Signal recognition particle subunit SRP54 (SRP54) in Macaca fascicularis

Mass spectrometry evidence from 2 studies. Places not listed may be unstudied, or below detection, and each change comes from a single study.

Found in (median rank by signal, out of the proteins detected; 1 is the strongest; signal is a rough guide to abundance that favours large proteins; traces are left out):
- liver — #2100 of 4300 (1 study)
- spinal cord — #2800 of 5200 (1 study)
- cerebral cortex — #3000 of 5300 (1 study)